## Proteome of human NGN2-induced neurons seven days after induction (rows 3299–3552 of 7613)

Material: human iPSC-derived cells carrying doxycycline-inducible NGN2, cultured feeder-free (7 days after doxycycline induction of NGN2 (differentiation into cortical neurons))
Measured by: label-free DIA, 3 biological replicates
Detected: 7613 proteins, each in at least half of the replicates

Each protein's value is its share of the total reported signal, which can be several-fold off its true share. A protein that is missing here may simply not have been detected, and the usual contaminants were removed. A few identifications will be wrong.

rank	symbol	protein_id	name	abundance (ppm)	detected_in
3299	GNG4	P50150	Guanine nucleotide-binding protein G(I)/G(S)/G(O) subunit gamma-4	28	3/3
3300	TRNT1	Q96Q11	CCA tRNA nucleotidyltransferase 1, mitochondrial	28	3/3
3301	TMED8	Q6PL24	Protein TMED8	28	3/3
3302	RPAP3	Q9H6T3	RNA polymerase II-associated protein 3	28	3/3
3303	EEFSEC	P57772	Selenocysteine-specific elongation factor	28	3/3
3304	SV2B	Q7L1I2	Synaptic vesicle glycoprotein 2B	28	3/3
3305	RIMOC1	A6NDU8	RAB7A-interacting MON1-CCZ1 complex subunit 1	28	3/3
3306	NCK2	O43639	Cytoplasmic protein NCK2	28	3/3
3307	AKR1C1	Q04828	Aldo-keto reductase family 1 member C1	28	3/3
3308	GATB	O75879	Glutamyl-tRNA(Gln) amidotransferase subunit B, mitochondrial	28	3/3
3309	PARN	O95453	Poly(A)-specific ribonuclease PARN	28	3/3
3310	NUMBL	Q9Y6R0	Numb-like protein	28	3/3
3311	LRRC8A	Q8IWT6	Volume-regulated anion channel subunit LRRC8A	28	3/3
3312	MAP2K2	P36507	Dual specificity mitogen-activated protein kinase kinase 2	28	3/3
3313	ALDH1L2	Q3SY69	Mitochondrial 10-formyltetrahydrofolate dehydrogenase	28	3/3
3314	UBE2J1	Q9Y385	Ubiquitin-conjugating enzyme E2 J1	28	3/3
3315	ENDOD1	O94919	Endonuclease domain-containing 1 protein	28	3/3
3316	ZNF462	Q96JM2	Zinc finger protein 462	28	3/3
3317	PFKFB2	O60825	6-phosphofructo-2-kinase/fructose-2,6-bisphosphatase 2	28	3/3
3318	UTP14A	Q9BVJ6	U3 small nucleolar RNA-associated protein 14 homolog A	28	3/3
3319	DIP2C	Q9Y2E4	Disco-interacting protein 2 homolog C	28	3/3
3320	MTRF1L	Q9UGC7	Peptide chain release factor 1-like, mitochondrial	28	3/3
3321	TRAPPC11	Q7Z392	Trafficking protein particle complex subunit 11	28	3/3
3322	ZPR1	O75312	Zinc finger protein ZPR1	28	3/3
3323	ATPAF2	Q8N5M1	ATP synthase mitochondrial F1 complex assembly factor 2	28	3/3
3324	TAX1BP3	O14907	Tax1-binding protein 3	28	3/3
3325	PPP6R2	O75170	Serine/threonine-protein phosphatase 6 regulatory subunit 2	28	3/3
3326	USP4	Q13107	Ubiquitin carboxyl-terminal hydrolase 4	28	3/3
3327	PRKACA	P17612	cAMP-dependent protein kinase catalytic subunit alpha	28	3/3
3328	HMBS	P08397	Porphobilinogen deaminase	28	3/3
3329	INTS10	Q9NVR2	Integrator complex subunit 10	28	3/3
3330	HOOK3	Q86VS8	Protein Hook homolog 3	28	3/3
3331	PLXNA3	P51805	Plexin-A3	28	3/3
3332	KGD4	P82909	Alpha-ketoglutarate dehydrogenase component 4	28	3/3
3333	LEMD3	Q9Y2U8	Inner nuclear membrane protein Man1	28	3/3
3334	TUBGCP3	Q96CW5	Gamma-tubulin complex component 3	28	3/3
3335	VARS2	Q5ST30	Valine--tRNA ligase, mitochondrial	28	3/3
3336	FOCAD	Q5VW36	Focadhesin	28	3/3
3337	ITGAV	P06756	Integrin alpha-V	28	3/3
3338	WDR70	Q9NW82	WD repeat-containing protein 70	28	3/3
3339	XKR7	Q5GH72	XK-related protein 7	28	3/3
3340	WDR5	P61964	WD repeat-containing protein 5	28	3/3
3341	SMAD2	Q15796	Mothers against decapentaplegic homolog 2	28	3/3
3342	NOLC1	Q14978	Nucleolar and coiled-body phosphoprotein 1	28	3/3
3343	TBK1	Q9UHD2	Serine/threonine-protein kinase TBK1	28	3/3
3344	RARS2	Q5T160	Probable arginine--tRNA ligase, mitochondrial	28	3/3
3345	AGFG1	P52594	Arf-GAP domain and FG repeat-containing protein 1	28	3/3
3346	METAP2	P50579	Methionine aminopeptidase 2	28	3/3
3347	DIAPH1	O60610	Protein diaphanous homolog 1	27	3/3
3348	GUF1	Q8N442	Translation factor GUF1, mitochondrial	27	3/3
3349	UBL4A	P11441	Ubiquitin-like protein 4A	27	3/3
3350	MAPKAPK2	P49137	MAP kinase-activated protein kinase 2	27	3/3
3351	RIOK3	O14730	Serine/threonine-protein kinase RIO3	27	3/3
3352	METTL3	Q86U44	N(6)-adenosine-methyltransferase catalytic subunit METTL3	27	3/3
3353	VWA8	A3KMH1	von Willebrand factor A domain-containing protein 8	27	3/3
3354	ELP2	Q6IA86	Elongator complex protein 2	27	3/3
3355	TMEM160	Q9NX00	Transmembrane protein 160	27	3/3
3356	NBN	O60934	Nibrin	27	3/3
3357	INPP4A	Q96PE3	Inositol polyphosphate-4-phosphatase type I A	27	3/3
3358	ALKBH5	Q6P6C2	RNA demethylase ALKBH5	27	3/3
3359	TOR1A	O14656	Torsin-1A	27	3/3
3360	THOC5	Q13769	THO complex subunit 5	27	3/3
3361	PNPLA8	Q9NP80	Calcium-independent phospholipase A2-gamma	27	3/3
3362	SPTLC2	O15270	Serine palmitoyltransferase 2	27	3/3
3363	NDC1	Q9BTX1	Nucleoporin NDC1	27	3/3
3364	ARHGAP21	Q5T5U3	Rho GTPase-activating protein 21	27	3/3
3365	AUP1	Q9Y679	Lipid droplet-regulating VLDL assembly factor AUP1	27	3/3
3366	ALG9	Q9H6U8	Alpha-1,2-mannosyltransferase ALG9	27	3/3
3367	BPGM	P07738	Bisphosphoglycerate mutase	27	3/3
3368	SF3B5	Q9BWJ5	Splicing factor 3B subunit 5	27	3/3
3369	TIMM17B	O60830	Mitochondrial import inner membrane translocase subunit Tim17-B	27	3/3
3370	DNTTIP2	Q5QJE6	Deoxynucleotidyltransferase terminal-interacting protein 2	27	3/3
3371	TGFB1	P01137	Transforming growth factor beta-1 proprotein	27	3/3
3372	PARS2	Q7L3T8	Probable proline--tRNA ligase, mitochondrial	27	3/3
3373	CLGN	O14967	Calmegin	27	3/3
3374	PREPL	Q4J6C6	Prolyl endopeptidase-like	27	3/3
3375	SGTB	Q96EQ0	Small glutamine-rich tetratricopeptide repeat-containing protein beta	27	3/3
3376	GDE1	Q9NZC3	Glycerophosphodiester phosphodiesterase 1	27	3/3
3377	ZNF787	Q6DD87	Zinc finger protein 787	27	3/3
3378	SELENBP1	Q13228	Methanethiol oxidase	27	3/3
3379	ASPSCR1	Q9BZE9	Tether containing UBX domain for GLUT4	27	3/3
3380	ARFIP2	P53365	Arfaptin-2	27	3/3
3381	CCDC43	Q96MW1	Coiled-coil domain-containing protein 43	27	3/3
3382	DOCK11	Q5JSL3	Dedicator of cytokinesis protein 11	27	3/3
3383	NHERF1	O14745	Na(+)/H(+) exchange regulatory cofactor NHE-RF1	27	3/3
3384	LAMTOR1	Q6IAA8	Ragulator complex protein LAMTOR1	27	3/3
3385	GRIP1	Q9Y3R0	Glutamate receptor-interacting protein 1	27	3/3
3386	NR6A1	Q15406	Nuclear receptor subfamily 6 group A member 1	27	3/3
3387	CTR9	Q6PD62	RNA polymerase-associated protein CTR9 homolog	27	3/3
3388	TACC2	O95359	Transforming acidic coiled-coil-containing protein 2	27	3/3
3389	COQ7	Q99807	NADPH-dependent 3-demethoxyubiquinone 3-hydroxylase, mitochondrial	27	3/3
3390	RAB12	Q6IQ22	Ras-related protein Rab-12	27	3/3
3391	PPP1R2	P41236	Protein phosphatase inhibitor 2	27	3/3
3392	MOB1B	Q7L9L4	MOB kinase activator 1B	27	3/3
3393	BCKDK	O14874	Branched-chain alpha-ketoacid dehydrogenase kinase	27	3/3
3394	HERC2	O95714	E3 ubiquitin-protein ligase HERC2	27	3/3
3395	EIF2AK2	P19525	Interferon-induced, double-stranded RNA-activated protein kinase	27	3/3
3396	MIPEP	Q99797	Mitochondrial intermediate peptidase	27	3/3
3397	CMTR1	Q8N1G2	Cap-specific mRNA (nucleoside-2'-O-)-methyltransferase 1	27	3/3
3398	UTP6	Q9NYH9	U3 small nucleolar RNA-associated protein 6 homolog	27	3/3
3399	SCAF1	Q9H7N4	Splicing factor, arginine/serine-rich 19	27	3/3
3400	PYCR3	Q53H96	Pyrroline-5-carboxylate reductase 3	26	3/3
3401	NUDCD3	Q8IVD9	NudC domain-containing protein 3	26	3/3
3402	MAP2K7	O14733	Dual specificity mitogen-activated protein kinase kinase 7	26	3/3
3403	DDI2	Q5TDH0	Protein DDI1 homolog 2	26	3/3
3404	TRAPPC13	A5PLN9	Trafficking protein particle complex subunit 13	26	3/3
3405	CENPV	Q7Z7K6	Centromere protein V	26	3/3
3406	RBM45	Q8IUH3	RNA-binding protein 45	26	3/3
3407	WDR75	Q8IWA0	WD repeat-containing protein 75	26	3/3
3408	SMNDC1	O75940	Survival of motor neuron-related-splicing factor 30	26	3/3
3409	CNOT2	Q9NZN8	CCR4-NOT transcription complex subunit 2	26	3/3
3410	ELAPOR2	A8MWY0	Endosome/lysosome-associated apoptosis and autophagy regulator family member 2	26	3/3
3411	EML2	O95834	Echinoderm microtubule-associated protein-like 2	26	3/3
3412	TSSC4	Q9Y5U2	U5 small nuclear ribonucleoprotein TSSC4	26	3/3
3413	KCTD8	Q6ZWB6	BTB/POZ domain-containing protein KCTD8	26	3/3
3414	EXOSC3	Q9NQT5	Exosome complex component RRP40	26	3/3
3415	KATNB1	Q9BVA0	Katanin p80 WD40 repeat-containing subunit B1	26	3/3
3416	LGALSL	Q3ZCW2	Galectin-related protein	26	3/3
3417	DACH1	Q9UI36	Dachshund homolog 1	26	3/3
3418	SLC12A9	Q9BXP2	Solute carrier family 12 member 9	26	3/3
3419	DGUOK	Q16854	Deoxyguanosine kinase, mitochondrial	26	3/3
3420	UNG	P13051	Uracil-DNA glycosylase	26	3/3
3421	TRIM33	Q9UPN9	E3 ubiquitin-protein ligase TRIM33	26	3/3
3422	FIBP	O43427	Acidic fibroblast growth factor intracellular-binding protein	26	3/3
3423	CTSA	P10619	Lysosomal protective protein	26	3/3
3424	MRPS30	Q9NP92	Large ribosomal subunit protein mL65	26	3/3
3425	DOCK6	Q96HP0	Dedicator of cytokinesis protein 6	26	3/3
3426	OTULINL	Q9NUU6	Inactive ubiquitin thioesterase OTULINL	26	3/3
3427	ADPGK	Q9BRR6	ADP-dependent glucokinase	26	3/3
3428	CROCC	Q5TZA2	Rootletin	26	3/3
3429	CADM4	Q8NFZ8	Cell adhesion molecule 4	26	3/3
3430	TIMM10B	Q9Y5J6	Mitochondrial import inner membrane translocase subunit Tim10 B	26	3/3
3431	RBBP8	Q99708	DNA endonuclease RBBP8	26	3/3
3432	QTRT2	Q9H974	Queuine tRNA-ribosyltransferase accessory subunit 2	26	3/3
3433	GRK5	P34947	G protein-coupled receptor kinase 5	26	3/3
3434	RUNDC3A	Q59EK9	RUN domain-containing protein 3A	26	3/3
3435	CELF5	Q8N6W0	CUGBP Elav-like family member 5	26	3/3
3436	ZC3H14	Q6PJT7	Zinc finger CCCH domain-containing protein 14	26	3/3
3437	ETNK1	Q9HBU6	Ethanolamine kinase 1	26	3/3
3438	RBM26	Q5T8P6	RNA-binding protein 26	26	3/3
3439	SLC30A9	Q6PML9	Proton-coupled zinc antiporter SLC30A9, mitochondrial	26	3/3
3440	EGFR	P00533	Epidermal growth factor receptor	26	3/3
3441	COMMD9	Q9P000	COMM domain-containing protein 9	26	3/3
3442	SORT1	Q99523	Sortilin	26	3/3
3443	PCIF1	Q9H4Z3	mRNA (2'-O-methyladenosine-N(6)-)-methyltransferase	26	3/3
3444	TSTD1	Q8NFU3	Thiosulfate:glutathione sulfurtransferase	26	2/3
3445	RALGAPA1	Q6GYQ0	Ral GTPase-activating protein subunit alpha-1	26	3/3
3446	INTS1	Q8N201	Integrator complex subunit 1	26	3/3
3447	SCOC	Q9UIL1	Short coiled-coil protein	26	3/3
3448	SUN2	Q9UH99	SUN domain-containing protein 2	26	3/3
3449	MSTO1	Q9BUK6	Protein misato homolog 1	26	3/3
3450	DVL3	Q92997	Segment polarity protein dishevelled homolog DVL-3	26	3/3
3451	SLC4A8	Q2Y0W8	Electroneutral sodium bicarbonate exchanger 1	26	3/3
3452	REEP2	Q9BRK0	Receptor expression-enhancing protein 2	26	3/3
3453	EIF2AK3	Q9NZJ5	Eukaryotic translation initiation factor 2-alpha kinase 3	26	3/3
3454	VAMP3	Q15836	Vesicle-associated membrane protein 3	26	3/3
3455	ACYP2	P14621	Acylphosphatase-2	26	3/3
3456	DCP1A	Q9NPI6	mRNA-decapping enzyme 1A	26	3/3
3457	SPATS2L	Q9NUQ6	SPATS2-like protein	26	3/3
3458	DIDO1	Q9BTC0	Death-inducer obliterator 1	26	3/3
3459	SLC6A15	Q9H2J7	Sodium-dependent neutral amino acid transporter B(0)AT2	25	3/3
3460	PLXNA4	Q9HCM2	Plexin-A4	25	3/3
3461	NGDN	Q8NEJ9	Neuroguidin	25	3/3
3462	NADK2	Q4G0N4	NAD kinase 2, mitochondrial	25	3/3
3463	CNBP	P62633	CCHC-type zinc finger nucleic acid binding protein	25	3/3
3464	RABGEF1	Q9UJ41	Rab5 GDP/GTP exchange factor	25	3/3
3465	GALNS	P34059	N-acetylgalactosamine-6-sulfatase	25	3/3
3466	NACC1	Q96RE7	Nucleus accumbens-associated protein 1	25	3/3
3467	AAMP	Q13685	Angio-associated migratory cell protein	25	3/3
3468	GPC4	O75487	Glypican-4	25	3/3
3469	POFUT1	Q9H488	GDP-fucose protein O-fucosyltransferase 1	25	3/3
3470	ABRAXAS2	Q15018	BRISC complex subunit Abraxas 2	25	3/3
3471	PRKCB	P05771	Protein kinase C beta type	25	3/3
3472	ADGRG1	Q9Y653	Adhesion G-protein coupled receptor G1	25	3/3
3473	PICALM	Q13492	Phosphatidylinositol-binding clathrin assembly protein	25	3/3
3474	TTC5	Q8N0Z6	Tetratricopeptide repeat protein 5	25	3/3
3475	CNNM2	Q9H8M5	Metal transporter CNNM2	25	3/3
3476	LDLR	P01130	Low-density lipoprotein receptor	25	3/3
3477	COMMD10	Q9Y6G5	COMM domain-containing protein 10	25	3/3
3478	NIT2	Q9NQR4	Omega-amidase NIT2	25	3/3
3479	SERPINB6	P35237	Serpin B6	25	3/3
3480	NUP37	Q8NFH4	Nucleoporin Nup37	25	3/3
3481	ALG5	Q9Y673	Dolichyl-phosphate beta-glucosyltransferase	25	3/3
3482	GABPA	Q06546	GA-binding protein alpha chain	25	3/3
3483	AMDHD2	Q9Y303	N-acetylglucosamine-6-phosphate deacetylase	25	3/3
3484	ACYP1	P07311	Acylphosphatase-1	25	2/3
3485	VPS35L	Q7Z3J2	VPS35 endosomal protein-sorting factor-like	25	3/3
3486	TBC1D23	Q9NUY8	TBC1 domain family member 23	25	3/3
3487	NFYC	Q13952	Nuclear transcription factor Y subunit gamma	25	3/3
3488	MDC1	Q14676	Mediator of DNA damage checkpoint protein 1	25	3/3
3489	ODR4	Q5SWX8	Protein odr-4 homolog	25	3/3
3490	STX16	O14662	Syntaxin-16	25	3/3
3491	UBR1	Q8IWV7	E3 ubiquitin-protein ligase UBR1	25	3/3
3492	RIPOR1	Q6ZS17	Rho family-interacting cell polarization regulator 1	25	3/3
3493	VPS8	Q8N3P4	Vacuolar protein sorting-associated protein 8 homolog	25	3/3
3494	PPFIA3	O75145	Liprin-alpha-3	25	3/3
3495	NUDCD2	Q8WVJ2	NudC domain-containing protein 2	25	3/3
3496	KLHL42	Q9P2K6	Kelch-like protein 42	25	3/3
3497	RIDA	P52758	2-iminobutanoate/2-iminopropanoate deaminase	25	3/3
3498	PSEN1	P49768	Presenilin-1	25	3/3
3499	CADM3	Q8N126	Cell adhesion molecule 3	25	3/3
3500	MTMR14	Q8NCE2	Phosphatidylinositol-3,5-bisphosphate 3-phosphatase MTMR14	25	3/3
3501	CACNB1	Q02641	Voltage-dependent L-type calcium channel subunit beta-1	25	3/3
3502	ITM2B	Q9Y287	Integral membrane protein 2B	25	3/3
3503	ADGRL3	Q9HAR2	Adhesion G protein-coupled receptor L3	25	3/3
3504	CEP44	Q9C0F1	Centrosomal protein of 44 kDa	25	2/3
3505	DESI1	Q6ICB0	Desumoylating isopeptidase 1	25	3/3
3506	STAMBP	O95630	STAM-binding protein	25	3/3
3507	SRR	Q9GZT4	Serine racemase	25	3/3
3508	FN3K	Q9H479	Fructosamine-3-kinase	25	3/3
3509	LAMC1	P11047	Laminin subunit gamma-1	25	3/3
3510	SNRNP27	Q8WVK2	U4/U6.U5 small nuclear ribonucleoprotein 27 kDa protein	25	3/3
3511	EXOSC7	Q15024	Exosome complex component RRP42	25	3/3
3512	CELSR3	Q9NYQ7	Cadherin EGF LAG seven-pass G-type receptor 3	25	3/3
3513	TTI1	O43156	TELO2-interacting protein 1 homolog	24	3/3
3514	UBR5	O95071	E3 ubiquitin-protein ligase UBR5	24	3/3
3515	TPPP	O94811	Tubulin polymerization-promoting protein	24	2/3
3516	BHMT	Q93088	Betaine--homocysteine S-methyltransferase 1	24	2/3
3517	KBTBD11	O94819	Kelch repeat and BTB domain-containing protein 11	24	3/3
3518	HIC2	Q96JB3	Hypermethylated in cancer 2 protein	24	3/3
3519	GALNT7	Q86SF2	N-acetylgalactosaminyltransferase 7	24	3/3
3520	XPO4	Q9C0E2	Exportin-4	24	3/3
3521	ACSS3	Q9H6R3	Acyl-CoA synthetase short-chain family member 3, mitochondrial	24	3/3
3522	WTAP	Q15007	Pre-mRNA-splicing regulator WTAP	24	3/3
3523	SRGAP2	O75044	SLIT-ROBO Rho GTPase-activating protein 2	24	3/3
3524	ABCB10	Q9NRK6	ATP-binding cassette sub-family B member 10, mitochondrial	24	3/3
3525	SYNJ2BP	P57105	Synaptojanin-2-binding protein	24	3/3
3526	NEK7	Q8TDX7	Serine/threonine-protein kinase Nek7	24	3/3
3527	ATXN2	Q99700	Ataxin-2	24	3/3
3528	PTPN12	Q05209	Tyrosine-protein phosphatase non-receptor type 12	24	3/3
3529	MAGED4	Q96JG8	Melanoma-associated antigen D4	24	3/3
3530	NFS1	Q9Y697	Cysteine desulfurase	24	3/3
3531	NLE1	Q9NVX2	Notchless protein homolog 1	24	3/3
3532	DPH5	Q9H2P9	Diphthine methyl ester synthase	24	3/3
3533	COPS7B	Q9H9Q2	COP9 signalosome complex subunit 7b	24	3/3
3534	STMN3	Q9NZ72	Stathmin-3	24	3/3
3535	ATG9A	Q7Z3C6	Autophagy-related protein 9A	24	3/3
3536	ATP2C1	P98194	Calcium-transporting ATPase type 2C member 1	24	3/3
3537	PIK3C2B	O00750	Phosphatidylinositol 4-phosphate 3-kinase C2 domain-containing subunit beta	24	3/3
3538	ROBO1	Q9Y6N7	Roundabout homolog 1	24	3/3
3539	ATG7	O95352	Ubiquitin-like modifier-activating enzyme ATG7	24	3/3
3540	RASAL2	Q9UJF2	Ras GTPase-activating protein nGAP	24	3/3
3541	PPP2R1B	P30154	Serine/threonine-protein phosphatase 2A 65 kDa regulatory subunit A beta isoform	24	3/3
3542	MGST3	O14880	Glutathione S-transferase 3, mitochondrial	24	3/3
3543	SLC29A1	Q99808	Equilibrative nucleoside transporter 1	24	3/3
3544	TMEM209	Q96SK2	Transmembrane protein 209	24	3/3
3545	CNOT7	Q9UIV1	CCR4-NOT transcription complex subunit 7	24	3/3
3546	AACS	Q86V21	Acetoacetyl-CoA synthetase	24	3/3
3547	OSBPL2	Q9H1P3	Oxysterol-binding protein-related protein 2	24	3/3
3548	NDRG2	Q9UN36	Protein NDRG2	24	3/3
3549	USP8	P40818	Ubiquitin carboxyl-terminal hydrolase 8	24	3/3
3550	TGFBR1	P36897	TGF-beta receptor type-1	24	3/3
3551	OS9	Q13438	Protein OS-9	24	3/3
3552	SMAP1	Q8IYB5	Stromal membrane-associated protein 1	24	3/3